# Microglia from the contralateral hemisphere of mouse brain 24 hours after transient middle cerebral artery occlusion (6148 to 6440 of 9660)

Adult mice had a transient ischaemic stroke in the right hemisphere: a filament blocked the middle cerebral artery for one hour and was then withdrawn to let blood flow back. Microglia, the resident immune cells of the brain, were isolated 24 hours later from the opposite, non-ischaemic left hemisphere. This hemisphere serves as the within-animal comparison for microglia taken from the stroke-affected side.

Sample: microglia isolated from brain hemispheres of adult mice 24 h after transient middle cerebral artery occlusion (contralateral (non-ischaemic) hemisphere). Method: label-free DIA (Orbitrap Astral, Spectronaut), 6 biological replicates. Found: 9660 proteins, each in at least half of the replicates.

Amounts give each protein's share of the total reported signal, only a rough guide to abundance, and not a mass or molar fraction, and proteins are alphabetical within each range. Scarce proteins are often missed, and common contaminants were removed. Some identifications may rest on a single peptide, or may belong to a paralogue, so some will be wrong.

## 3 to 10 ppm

• Abhd17c
• Abhd3
• Abraxas1
• Adam9
• Adat2
• Adck5
• Afap1l2
• Akap13
• Amn1
• Anapc2
• Anks3
• Ano8
• Aplf
• Arid2
• Arid3a
• Arl11
• Armh3
• Arpp21
• Asap2
• Bad
• Bcl9l
• Bnip3
• C2cd5
• Cacnb2
• Camsap3
• Cap2
• Capn7
• Casp2
• Casq2
• Ccl4
• Ccn2
• Ccsap
• Cd36
• Cdh3
• Cdk4
• Cep120
• Chek2
• Chfr
• Chst1
• Ckm
• Cln3
• Cln8
• Clptm1l
• Cnih4
• Cog2
• Cog5
• Coq7
• Coq8b
• Crebrf
• Csnk1e
• Cuedc2
• Daxx
• Dcun1d2
• Dennd1b
• Dhx29
• Dlg2
• Dnph1
• Dram2
• Dusp22
• Eif2ak3
• Elovl1
• Ercc6l
• Exoc6b
• Fam210b
• Farp1
• Fmc1
• Fmo2
• Foxj2
• Frmpd4
• Fyttd1
• Galnt10
• Gatad1
• Gbp6
• Gdap1l1
• Ggta1
• Gipc1
• Gng13
• Gpam
• Gpbp1
• Gpr180
• Gria1
• Grm7
• Gsdme
• H2-Eb1
• Hacl1
• Heg1
• Hltf
• Homer1
• Hpcal4
• Hspb6
• Ifnar2
• Ing5
• Ino80c
• Ints5
• Itgb1bp1
• Itpripl1
• Jmjd6
• Kat5
• Kcnab1
• Kcne2
• Kdelr1
• Kiaa0513
• Kif21a
• Kl
• Klc3
• Klhdc8b
• Klhl22
• Kmt2d
• L3hypdh
• Lars2
• Ldhd
• Lmtk2
• Lrrc25
• Lrrc8a
• Lrrtm1
• Maco1
• Mafk
• Mag
• Magi1
• Manbal
• Map3k15
• Mapk10
• Mbd4
• Mbip
• Mboat2
• Med17
• Med6
• Mef2c
• Meig1
• Men1
• Mettl16
• Mettl9
• Mfrp
• Mkrn2
• Mras
• Mrpl1
• Mrpl19
• Mrpl4
• Mrps12
• Mrps16
• Mrps17
• Mrps18b
• Mrps2
• Mrps21
• Mrps31
• Mrps35
• Ms4a6c
• Msl1
• Mta1
• Mtcl1
• Mtm1
• Mustn1
• N4bp2l1
• Natd1
• Ncald
• Ndst2
• Ndufa1
• Nfib
• Nkiras1
• Nmd3
• Nphp1
• Nptx1
• Nr1h2
• Nr2c1
• Nr3c2
• Nrp2
• Nsun6
• Odad2
• Palm3
• Parg
• Parp12
• Pawr
• Pbx1
• Pde4c
• Pdpk1
• Pex11b
• Pex3
• Pgk2
• Pgm5
• Phactr4
• Phf2
• Phkg2
• Pigh
• Pik3cd
• Pkig
• Plppr4
• Pold3
• Ppcdc
• Ppfibp1
• Prkcg
• Prkcz
• Prtn3
• Ptgis
• Ptpn9
• Ptprg
• Ptprk
• Ptprz1
• Purg
• Pxk
• Qser1
• Rab3ip
• Rassf4
• Rbm15b
• Rbm45
• Retreg2
• Rint1
• Riok3
• Ripor3
• Rmc1
• Rnf11
• Rnf169
• Rpain
• Rpl22l1
• Rps19bp1
• Rps6ka2
• Rrn3
• Rsrp1
• Saysd1
• Sdc4
• Selenoi
• Senp1
• Senp8
• Septin10
• Serpina3n
• Sgf29
• Sh3gl2
• Sh3pxd2b
• Shank2
• Sil1
• Sirt6
• Slc14a1
• Slc28a3
• Slc2a4
• Slc2a8
• Slc30a7
• Slc31a1
• Slc35a2
• Slc39a11
• Slc39a4
• Slc43a2
• Slc4a1
• Slc6a1
• Slpi
• Smad5
• Srpk2
• Strip1
• Synpr
• Tarbp2
• Tars2
• Tatdn3
• Tbck
• Tec
• Tgfbr3
• Thap4
• Thumpd2
• Tlr2
• Tmem129
• Tmem179b
• Tmem63b
• Tmem69
• Tpbg
• Tpst2
• Trabd
• Trim16
• Trit1
• Trpm2
• Tspan5
• Tspan7
• Ttc5
• Tut1
• Ubac1
• Uevld
• Ulk1
• Unkl
• Uros
• Utp3
• Uty
• Vps37c
• Vti1a
• Wasf3
• Wwc1
• Wwox
• Zbed3
• Zdhhc13
• Zdhhc20
• Zfand2b
• Zfp2
• Zmym3
• Znf277
• Znf318
• Znf451
• Znf622
• Znf768